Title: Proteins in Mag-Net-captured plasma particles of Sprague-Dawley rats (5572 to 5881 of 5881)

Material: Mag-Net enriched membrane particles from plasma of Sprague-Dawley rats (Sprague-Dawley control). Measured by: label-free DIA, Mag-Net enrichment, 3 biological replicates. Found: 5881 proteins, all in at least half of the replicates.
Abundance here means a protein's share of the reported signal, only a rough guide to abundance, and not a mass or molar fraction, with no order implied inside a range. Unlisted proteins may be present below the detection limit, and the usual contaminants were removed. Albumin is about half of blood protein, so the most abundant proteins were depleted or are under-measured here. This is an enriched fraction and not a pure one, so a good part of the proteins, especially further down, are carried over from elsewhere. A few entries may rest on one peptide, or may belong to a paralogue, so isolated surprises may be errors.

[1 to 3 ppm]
AABR07044397.1 [M0R4E9]
Aamp [G3V7V2]
Abcc3 [O88563]
Adamts15 [D3ZXM1]
Agpat2 [D4AC45]
Aida [A0A8I6G8N1]
Ak1 [P39069]
Akr1d1 [P31210]
Aktip [Q5FVH4]
Alkbh3 [Q5XIC8]
Ap1s3 [M0RD05]
Aph1a [F7EYZ3]
Arhgap21 [A0A8I6GDA1]
B3gnt8 [D3ZE36]
Bbc3 [Q80ZG6]
Cars1 [A0A8I5Y9V4]
Casc3 [Q8K3X0]
Ccnyl1 [F1M4U0]
Ccpg1 [A0A8I5ZKK0]
Cd302 [Q5FVR3]
Cdan1 [D4A1U4]
Celsr2 [Q9QYP2]
Cemip [D3ZWI0]
Coq8a [Q5BJQ0]
Crot [P11466]
Cul4b [D3ZK73]
Cux1 [P53565]
Cytl1 [B5DFG7]
Ddx20 [F1MAM8]
Dhh [G3V7Y0]
Dhrs3 [Q3B7V0]
Dnajb9 [P97554]
Enpp2 [Q64610]
ENSRNOG00000064389 [A0A8I6A090]
ENSRNOG00000066636 [A0A8I6AA89]
Exosc1 [M0RDC9]
Fars2 [Q6AYQ3]
Fbxo45 [P0CH38]
Fchsd1 [D4AD36]
Fdx1 [P24483]
Fgr [Q6P6U0]
Fmnl1 [A0A0G2JYU6]
Fras1 [A0A8I6AIZ0]
Frmd4a [A0A0G2K2R0]
Fth1-ps5 [A0A8I5ZU81]
Fxyd5 [P59647]
Fzd5 [Q8CHL0]
Gdf11 [Q9Z217]
Gfer [Q63042]
Ggt1 [P07314]
Golm2 [D3ZW58]
Gsta1/Gsta2 [P00502]
Hacd1 [A0A8I5ZQB2]
Hgd [G3V6C2]
Hgh1 [Q6AY79]
Hic2 [D4A9X7]
Hk2 [P27881]
Hmcn1 [F1M4Q3]
Hyal3 [Q76HM9]
Igll1 [F1MAM7]
Igsf10 [Q6WRH9]
Kank2 [D3ZD05]
Kctd20 [A0A0U1RRY2]
Klhl22 [D3ZZC3]
Lama1 [D4A409]
Lcmt1 [Q6P4Z6]
Lgals3 [P08699]
Lgals9 [P97840]
Map2k7 [Q4KSH7]
Marchf2 [Q5I0I2]
Mcat [D3ZPF2]
Meak7 [D4A255]
Mfsd5 [B1WC12]
Micu3 [A0A8I6A2H6]
Miga2 [A0A0G2KAE6]
Mocos [A0A1W2Q693]
Mrpl16 [Q5M818]
Mrpl27 [D3ZTW8]
Mrpl41 [Q5BJX1]
Mrpl42 [P0C2B9]
Mrps14 [B2RYT4]
Mrps18a [Q6PDU2]
Myg1 [Q641W2]
Myl11 [P04466]
Nbea [A0A8I6AP41]
Ncaph [D4A8M7]
Ndufaf6 [D3ZN43]
Nedd1 [D3ZAH3]
Nfat5 [D3ZGB1]
Nfx1 [D4AE50]
Nif3l1 [Q4V7D6]
Nlrc3 [D3ZYP9]
Nob1 [Q6VEU1]
Npnt [A0A0G2K8C1]
Nup188 [F1LRC6]
Nup54 [P70582]
Osmr [Q65Z14]
Paqr3 [Q6AXP7]
Paxx [A0A8I6A089]
Pcsk1n [Q9QXU9]
Pcyt1a [P19836]
Pfdn4 [A0A8I6AS97]
Pik3r2 [Q63788]
Pin1 [A0A8I6GJ67]
Pithd1 [A0A8I6AJ04]
Pla2g6 [P97570]
Plin1 [P43884]
Plxnd1 [D4AA77]
Poglut3 [Q566E5]
Ppfia4 [Q91Z80]
Ppp1r3f [A0A8I6AHW4]
Prodh2 [Q2V057]
Psapl1 [M0R3X1]
Ptprd [A0A8I6A1V1]
Pyroxd1 [Q68FS6]
Rab23 [D3ZRM5]
Rab34 [Q5U1Y1]
Ralgps2 [A0A8I6GHG1]
Rbfa [A0A0G2K1B0]
Rps24 [P62850]
RT1-Ba [P20037]
RT1-M3-1 [A0A8I5ZTS2]
Runx3 [A0A0G2K7T0]
Rwdd2b [B1WBW2]
S100a9 [P50116]
Sdk2 [A0A0G2K999]
Sema3b [D3ZHJ3]
Serpini1 [Q9JLD2]
Set [Q63945]
Sgsm2 [A0A0U1RS33]
Sh2d4a [Q6AYC8]
Sigmar1 [Q9R0C9]
Sirt5 [Q68FX9]
Slc10a7 [Q5PT50]
Slc1a5 [D3ZJ25]
Slc24a5 [A0A8I6GB53]
Slc35e1 [P0C6B1]
Slc36a1 [Q924A5]
Smc3 [P97690]
Smn1 [O35876]
Spink5 [D3ZET2]
Stap1 [Q5BK11]
Stap2 [A0A8I6G264]
Stard7 [A0A8I6ATX5]
Tbcel [Q5PQJ7]
Tjp2 [A0A8I6ALD4]
Tmlhe [Q91ZW6]
Tns2 [A0A8I6AEG8]
Tpmt [Q9Z0T0]
Ube2j1 [A0A096MKH4]
Ubr7 [A0A8I5ZQV0]
Ulk3 [D3ZHP7]
Vegfc [O35757]
Wdfy2 [A0A0G2K8S4]
Wnt5a [Q9QXQ7]
Wrap73 [Q641Y4]
Xylb [Q3MIF4]
Yars2 [Q5I0L3]
Ypel5 [D4A4Q3]
Zc2hc1a [F7F208]
Zc3h18 [Q6TQE1]
Zfyve19 [A0A8J8Y9Q4]

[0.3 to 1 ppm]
AABR07005806.1 [Q7TP26]
Abtb1 [Q5XIU1]
Agap3 [A0A8I5Y9H3]
Aldh5a1 [P51650]
Alg12 [B1WBY3]
Amz2 [Q400C7]
Ankle2 [Q7TP65]
Ap5s1 [A0A0G2K3F6]
Arf3/Arf1 [P61206]
Arsg [Q32KJ9]
B3galnt1 [Q6AY39]
Basp1 [Q05175]
Bcan [P55068]
Bdnf [P23363]
Bfsp2 [D3ZER2]
Bin1 [O08839]
Btf3-ps1 [A0A0G2K5C5]
C8h15orf61 [D3ZSK9]
Ccl9 [Q5FVN3]
Cd163 [A0A0G2JVY2]
Cd40 [A0A8I6AHI1]
Ceacam4 [F7FL34]
Cep97 [D4AC95]
Cers5 [D4AA91]
Chchd4 [Q5BJN5]
Chd5 [D3ZD32]
Ckm [P00564]
Corin [Q80YN4]
Cptp [Q5XIS2]
Cst12 [Q8VII2]
Cyp4v2 [A2RRT9]
Ddah1 [O08557]
Ddc [P14173]
Dpep1 [P31430]
ENSRNOG00000064486 [A0A8I6GH90]
ENSRNOG00000064657 [A0A8I5ZPG7]
ENSRNOG00000069868 [A0A8I5Y817]
Epb41l5 [Q5FVG2]
Exosc3 [D3ZT51]
Fads1 [Q920R3]
FAM120C [A0A8I6A052]
Fam219b [A0A0G2JWV6]
Fbxo4 [D3ZIH4]
Fbxw9 [F1MAM1]
Fcer2 [Q6AZ45]
Fcgrt [P13599]
Fnbp4 [F1MAK1]
Fubp1 [Q32PX7]
Fundc1 [Q5BJS4]
Galnt6 [D4A864]
Gfpt1 [P82808]
Gimap9 [Q3ZAV4]
Gnptab [D3ZKE0]
Gtpbp3 [Q5PQQ1]
Hbe1 [O88752]
Hdhd2 [Q6AYR6]
Hdhd5 [A0A8I6A520]
Helb [D4AAN8]
Hmbs [P19356]
Homer1 [Q9Z214]
Icam4 [D3ZP29]
Icam5 [D4A435]
Igfbp7 [F1M9B2]
Ism1 [A0A8I5ZXL1]
Itpkc [Q80ZG2]
Keap1 [P57790]
Kmt2d [A0A0G2JVD6]
Kti12 [Q5I0L7]
Lamtor4 [D4AD29]
Layn [D3Z895]
Lsr [Q9WU74]
Lst1 [Q6MG46]
Macrod1 [Q8K4G6]
Mamdc2 [F1M9P7]
Mapk8 [P49185]
Mmp10 [P07152]
Mr1 [O19477]
Mrpl14 [Q7M0E7]
Mrpl49 [Q7TP77]
Msrb1 [Q52KJ8]
Mtpap [D3ZPN5]
N4bp1 [D3ZT79]
N4bp2 [A0A8I6GHF3]
Naa20 [A0A8I6AUK2]
Nacc2 [Q562B4]
Naf1 [Q52KK4]
Nanp [Q5M969]
Ngp [D3ZY96]
Nqo2 [Q6AY80]
Nrros [Q5BK65]
Nubp1 [Q5I0L4]
Nudt2 [Q6PEC0]
Nudt7 [D3ZV74]
Or1j13b [D3ZIL5]
Pde12 [Q6AXQ5]
Pde4dip [Q9WUJ3]
Phka1 [Q64649]
Phlpp1 [Q9WTR8]
Phtf2 [D3ZSS0]
Phykpl [A0A8J8XD81]
Pik3c2a [D3ZTF6]
Plekhg2 [G3V9A0]
Plin4 [M0R7S5]
Pomgnt2 [Q5NDF0]
Prr14 [D3ZWF4]
Ptger3 [P34980]
Ptprk [A0A8J8XMU1]
Rbm17 [Q6AY02]
Rchy1 [Q5XIE4]
RGD1309104 [A0A8I5ZL52]
Rgp1 [A0A8I5ZYV2]
Rnf157 [M0R5D6]
Rpgr-ps1 [A0A8I5ZRN6]
Rpl26-ps1 [D4AE42]
Samhd1 [D3Z898]
Septin1 [Q5EB96]
Sf1 [A0A8I6G7I2]
Shpk [Q3MID4]
Sidt2 [D3ZEH5]
Sirt3 [A0A8I5XWT5]
Slc16a7 [Q63344]
Slc1a3 [P24942]
Slc2a1 [P11167]
Slc37a1 [Q66H72]
Slc4a2 [P23347]
Slc9a8 [Q4L208]
Smim7 [B0BN70]
Smtnl1 [D3ZWP4]
Snap47 [Q6P6S0]
Spock2 [A0A0G2K946]
Sra1 [Q6QGW5]
Srsf4 [G3V798]
Susd2 [A0A0G2K0Q8]
Taco1 [B2RYT9]
Tbc1d22b [A0A8I5ZW76]
Tbc1d24 [A0A0G2K5B0]
Tecpr1 [Q3ZBA0]
Timm8b [P62078]
Tmem144 [D3ZTK4]
Tmem237 [D3ZAP8]
Tmem62 [A0A8I6A4E5]
Trdmt1 [Q4G073]
Ttc38 [D4ACL2]
Ttc9c [Q6P5P3]
Ube2b [P63149]
Uqcc2 [B5DFN3]

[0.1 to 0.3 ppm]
Cuedc1 [Q5PQP8]
Spint2 [F6QKA3]